## RABAC1, Prenylated Rab acceptor protein 1, Homo sapiens (entries 1 to 199 of 399)

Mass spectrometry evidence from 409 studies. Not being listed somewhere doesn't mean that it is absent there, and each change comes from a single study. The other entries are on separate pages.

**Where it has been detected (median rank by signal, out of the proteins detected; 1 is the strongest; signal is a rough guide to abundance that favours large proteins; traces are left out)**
IMR-90 cells  no. 750 of 7500 (1 study)
induced hepatocytes  no. 900 of 5900 (1 study)
prostate cancer organoids  no. 1000 of 7100 (1 study)
VL-17A cells  no. 990 of 6100 (1 study)
2-cell embryo  no. 1100 of 6100 (1 study)
blastocyst  no. 1200 of 5800 (1 study)
MDA-MB-415 cells  no. 970 of 4000 (1 study)
HFF-1 cells  no. 1300 of 6500 (2 studies, 760 to 1800)
jejunal mucosa  no. 1400 of 6400 (1 study)
pancreatic islets  no. 1500 of 6900 (1 study)
sperm  no. 1100 of 3300 (8 studies, middle half 850 to 1400)
perirhinal cortex  no. 1300 of 4900 (1 study)
Merkel cell carcinoma xenograft tumor (Homo sapiens with Mus musculus)  no. 2000 of 11000 (1 study)
HCC1937 cells  no. 1300 of 4100 (1 study)
telencephalic organoids  no. 1500 of 5900 (1 study)
germinal vesicle oocytes  no. 1600 of 6000 (1 study)
hepatic stellate cells  no. 1700 of 6400 (1 study)
DKFZ-BT40 cells  no. 1600 of 5600 (1 study)
bone marrow plasma cells  no. 1200 of 2800 (1 study)
BEAS-2B cells  no. 1600 of 5100 (2 studies, 1200 to 2000)
hTERT-BJ-5ta fibroblasts  no. 1100 of 2300 (1 study)
neurons  no. 1800 of 5800 (1 study)
microglia  no. 2000 of 7200 (1 study)
articular chondrocytes  no. 2100 of 7200 (1 study)
colorectal tumor  no. 2500 of 10000 (1 study)
rectal cancer  no. 1600 of 4000 (1 study)
double-positive cells  no. 1900 of 5800 (1 study)
HK-2 cells  no. 1800 of 4600 (2 studies, 1200 to 2300)
placenta barrier model  no. 2200 of 7000 (1 study)
DKFZ-BT66 cells  no. 2000 of 5700 (1 study)
skin fibroblasts  no. 2000 of 5700 (3 studies, 1600 to 2000)
cholangiocytes  no. 2400 of 7500 (1 study)
MCF10A cells  no. 2400 of 7300 (3 studies, 330 to 5000)
liver sinusoidal endothelial cells  no. 2300 of 6800 (1 study)
valve interstitial cells  no. 2400 of 7600 (1 study)
jejunal enterocytes  no. 2200 of 6200 (1 study)
T24 cells  no. 2600 of 7700 (2 studies, 1600 to 3600)
HPAF-II cells  no. 1300 of 1900 (1 study)
PEO1 cells  no. 2400 of 6300 (1 study)
3D bone model  no. 1700 of 3300 (1 study)
intestinal organoid monolayers (Homo sapiens with microbial community)  no. 2400 of 6300 (1 study)
LNCaP AI cells  no. 2500 of 6700 (1 study)
colorectal adenoma  no. 2400 of 6300 (2 studies, 1800 to 3000)
SH-SY5Y cells  no. 2800 of 8900 (4 studies, 2200 to 6100)
CD4+ T cells  no. 2700 of 7700 (1 study)
KURAMOCHI cells  no. 2200 of 5100 (1 study)
jejunal enteroids  no. 2500 of 6700 (1 study)
gingival fibroblasts (Homo sapiens with Human alphaherpesvirus 1)  no. 2200 of 5200 (1 study)
SK-MEL-28 cells  no. 3200 of 11000 (1 study)
glioblastoma primary cells  no. 1800 of 3200 (1 study)
liver endothelial cells  no. 2900 of 8400 (1 study)
Calu-3 cells  no. 2700 of 7400 (2 studies, 2300 to 3100)
exocrine pancreas  no. 2400 of 5800 (2 studies)
HT-29 cells  no. 2800 of 8000 (4 studies, 1500 to 4200)
CaOV3 cells  no. 2300 of 5000 (1 study)
SW1990 cells  no. 2700 of 7000 (1 study)
NUGC-4 cells  no. 1600 of 2300 (1 study)
22Rv1 cells  no. 2500 of 6000 (5 studies, 2000 to 4100)
dermal fibroblasts  no. 2300 of 4900 (6 studies, 1300 to 3300)
pancreatic stellate cells  no. 2100 of 4200 (1 study)
colon goblet cells  no. 2700 of 6800 (1 study)
endothelial colony forming cells  no. 3000 of 8300 (1 study)
EBC-1 cells  no. 2800 of 7100 (1 study)
hepatic progenitor cells  no. 1900 of 3400 (1 study)
blood outgrowth endothelial cells  no. 3000 of 8300 (1 study)
NCI-H929 cells  no. 3100 of 8500 (1 study)
transplanted colon organoids  no. 2800 of 6700 (1 study)
U2OS cells  no. 3100 of 8100 (4 studies, 2100 to 3800)
lung endothelial cells  no. 3100 of 8500 (1 study)
lung tumor  no. 2800 of 6800 (2 studies, 2100 to 3500)
iPSC-derived astrocytes  no. 2900 of 6900 (2 studies, 2700 to 3000)
aortic endothelial cells  no. 3200 of 8600 (1 study)
H441 cells  no. 3000 of 7700 (2 studies, 2400 to 3700)
iPSC-derived midbrain dopaminergic neurons  no. 2800 of 6800 (2 studies, 2300 to 3400)
kidney endothelial cells  no. 3200 of 8500 (1 study)
PC-3 cells  no. 3000 of 7500 (5 studies, 2500 to 4700)
keratinocytes  no. 2200 of 3900 (4 studies, 1100 to 2900)
neural progenitor cells  no. 3000 of 7300 (3 studies, 1600 to 4600)
MCF7 cells  no. 2700 of 6100 (14 studies, middle half 2200 to 3200)
myotubes  no. 2400 of 4800 (1 study)
NCI-H660 cells  no. 3400 of 9500 (1 study)
Ewing sarcoma cells  no. 3000 of 7300 (1 study)
HEK293T cells  no. 3000 of 7100 (9 studies, middle half 2400 to 4000)
brain endothelial cells  no. 3300 of 8500 (1 study)
monocyte-derived macrophages  no. 2700 of 5900 (3 studies, 2700 to 3200)
differentiated neural progenitor cells  no. 2800 of 5900 (1 study)
hepatocytes  no. 2300 of 4100 (3 studies, 2200 to 2600)
MD55A3 cells  no. 3200 of 7700 (1 study)
mammary xenograft tumor (Homo sapiens with Mus musculus)  no. 3300 of 8100 (1 study)
cardiac endothelial cells  no. 3400 of 8400 (1 study)
A431 cells  no. 3300 of 7900 (3 studies, 2600 to 4400)
OVCAR-3 cells  no. 3400 of 8700 (2 studies, 3000 to 3800)
BT-20 cells  no. 2900 of 6000 (2 studies, 910 to 4800)
ES-2 cells  no. 2600 of 4800 (1 study)
SW480 cells  no. 3300 of 7900 (3 studies, 3100 to 4700)
HepG2 cells  no. 3200 of 7400 (14 studies, middle half 2300 to 4400)
breast tumor  no. 2800 of 5700 (2 studies, 1200 to 4400)
SCC-25 cells  no. 2100 of 3300 (1 study)
iPSC-derived endothelial cells  no. 3100 of 6700 (1 study)
prostate cancer cells  no. 3500 of 8400 (2 studies, 3300 to 3700)
embryonic stem cells  no. 3400 of 8100 (2 studies, 2200 to 4600)
Hs 578T cells  no. 2900 of 5600 (2 studies, 2700 to 3000)
urothelial tumor cells  no. 2300 of 3700 (1 study)
skin organoid epidermis  no. 3200 of 7100 (1 study)
T47D cells  no. 2800 of 5300 (4 studies, 2000 to 3100)
CD4+ CAR-T cells  no. 2700 of 5100 (1 study)
HEK293 Flp-In cells  no. 3500 of 8400 (1 study)
LNCaP cells  no. 3100 of 6600 (3 studies, 2100 to 4300)
adipose-derived stem cells  no. 2100 of 3100 (1 study)
lung adenocarcinoma cells  no. 3300 of 7100 (2 studies, 2500 to 4100)
OV231 cells  no. 3300 of 7200 (1 study)
OVSAHO cells  no. 2800 of 5000 (1 study)
ileum  no. 2300 of 3500 (1 study)
fibroblasts  no. 2700 of 4700 (3 studies, 2000 to 3200)
OE33 cells  no. 2900 of 5500 (1 study)
enteroids  no. 3100 of 6300 (1 study)
IGROV1 cells  no. 2800 of 5200 (1 study)
bone marrow mesenchymal stromal cells  no. 3000 of 5800 (1 study)
iPSC-derived cardiomyocytes  no. 3700 of 8800 (2 studies, 3600 to 3800)
trophectoderm-like cells  no. 3700 of 8600 (1 study)
ovarian tumor  no. 3500 of 7700 (2 studies, 2700 to 4200)
skeletal muscle myotubes  no. 2400 of 3600 (1 study)
nasal mucosa  no. 2500 of 4000 (1 study)
SW1463 cells  no. 3700 of 8600 (1 study)
colon  no. 3000 of 5600 (2 studies, 2300 to 3600)
MDA-MB-468 cells  no. 4200 of 11000 (1 study)
pancreatic neuroendocrine neoplasm  no. 3400 of 7000 (1 study)
BT-549 cells  no. 3100 of 5900 (2 studies, 2700 to 3500)
SK-OV-3 cells  no. 2800 of 4900 (1 study)
urothelial tumoroids  no. 2500 of 3800 (1 study)
iPSC-derived neurons  no. 3500 of 7500 (4 studies, 2700 to 5300)
CuFi-5 cells  no. 2500 of 3700 (1 study)
induced pluripotent stem cells  no. 3600 of 7800 (11 studies, middle half 3100 to 3800)
AC16 cells  no. 3300 of 6500 (2 studies, 2700 to 3900)
CD8+ CAR-T cells  no. 3300 of 6400 (1 study)
lymphoma cell lines  no. 3900 of 9100 (1 study)
Huh7 cells  no. 3500 of 7500 (8 studies, middle half 2800 to 4000)
NCI-H1975 cells  no. 3600 of 7900 (1 study)
DLD-1 cells  no. 3900 of 8900 (3 studies, 3300 to 4100)
lung  no. 3900 of 8800 (3 studies, 2600 to 5900)
pericytes (Homo sapiens with Severe acute respiratory syndrome coronavirus 2)  no. 3300 of 6500 (1 study)
NIH:OVCAR-3 cells  no. 2900 of 4900 (1 study)
proximal tubular epithelial cells  no. 3300 of 6400 (1 study)
iPSC-derived macrophages  no. 4000 of 9100 (1 study)
gastric cancer cell lines  no. 3600 of 7500 (1 study)
NCI-H2030 cells  no. 3400 of 6500 (2 studies, 3100 to 3700)
iPSC-derived cardioids  no. 2900 of 4600 (1 study)
HUVEC  no. 3400 of 6500 (5 studies, 1900 to 3600)
SW620 cells  no. 3600 of 7200 (1 study)
Calu-3 cells (Homo sapiens with Severe acute respiratory syndrome coronavirus 2)  no. 3700 of 7400 (3 studies, 2300 to 4700)
bone marrow mesenchymal stem cells  no. 3200 of 5500 (2 studies, 2400 to 3900)
H1299 cells  no. 3700 of 7500 (2 studies, 2700 to 4700)
pericytes (Homo sapiens with Human immunodeficiency virus 1 with Severe acute respiratory syndrome coronavirus 2)  no. 3500 of 6500 (1 study)
skin tumor  no. 3500 of 6500 (1 study)
fibroblasts (Homo sapiens with human cytomegalovirus)  no. 3500 of 6600 (1 study)
patient-derived tumoroids  no. 3500 of 6600 (1 study)
cervical squamous cell carcinoma cells  no. 3400 of 6300 (1 study)
JJN-3 cells  no. 4000 of 8400 (1 study)
A375 cells  no. 3900 of 8000 (2 studies, 3600 to 4100)
Huh7 cells (Homo sapiens with Severe acute respiratory syndrome coronavirus 2)  no. 3800 of 7600 (1 study)
U-87 MG cells  no. 3700 of 7400 (3 studies, 1400 to 3900)
pericytes  no. 3500 of 6500 (1 study)
Flp-In 293 cells  no. 3800 of 7700 (1 study)
HEK293 cells  no. 3700 of 7200 (18 studies, middle half 3200 to 4300)
A673 cells  no. 3500 of 6300 (1 study)
MDA-MB-231 cells  no. 3500 of 6200 (9 studies, middle half 3200 to 3800)
LGG275 astrocytoma cells  no. 3200 of 5300 (1 study)
Panc-1 cells  no. 3800 of 7200 (4 studies, 3200 to 4300)
RPE-1 cells  no. 3000 of 4600 (1 study)
1BR3-hTERT cells  no. 3800 of 7400 (1 study)
cultured cancer cells  no. 4100 of 8300 (1 study)
oral squamous cell carcinoma  no. 3000 of 4600 (1 study)
anterior lens capsule  no. 3300 of 5500 (1 study)
DU145 cells  no. 3500 of 6200 (2 studies, 2900 to 4200)
A549 cells  no. 3900 of 7400 (10 studies, middle half 3000 to 4300)
ovarian carcinoma  no. 3000 of 4400 (1 study)
THP-1 macrophages  no. 3400 of 5500 (2 studies, 3300 to 3500)
pancreas  no. 3600 of 6200 (3 studies, 1600 to 3800)
JHOC-5 cells  no. 3200 of 5100 (1 study)
K562 cells  no. 3900 of 7500 (5 studies, 3600 to 5000)
293T cells (Homo sapiens with Severe acute respiratory syndrome coronavirus 2)  no. 4000 of 7600 (1 study)
BT-474 cells  no. 3400 of 5600 (3 studies, 2100 to 3700)
HLE-B3 cells  no. 3100 of 4600 (1 study)
293T cells  no. 4000 of 7600 (1 study)
Ramos cells  no. 3800 of 6800 (1 study)
BLM cells  no. 4000 of 7700 (1 study)
glioblastoma cells  no. 3800 of 6800 (4 studies, 1700 to 5000)
Jurkat cells  no. 4000 of 7500 (5 studies, 2700 to 4300)
umbilical vein endothelial cells  no. 3600 of 6200 (2 studies, 3500 to 3700)
liver  no. 3500 of 5800 (4 studies, 2400 to 3800)
KYSE-270 cells  no. 4200 of 8300 (1 study)
cerebral organoids  no. 3700 of 6500 (4 studies, 3100 to 4300)
head and neck squamous cell carcinoma tumor  no. 4500 of 9200 (1 study)
AGS cells  no. 3400 of 5300 (3 studies, 3000 to 3500)
pancreatic tumor  no. 4200 of 8200 (2 studies, 3600 to 4900)
low-grade serous ovarian carcinoma cell lines  no. 3500 of 5500 (1 study)
Caco-2 cells (Homo sapiens with Severe acute respiratory syndrome coronavirus 2)  no. 4000 of 7400 (1 study)
OPM-2 cells  no. 4200 of 8100 (1 study)
HaCaT cells (Homo sapiens with Human alphaherpesvirus 1)  no. 3600 of 5800 (1 study)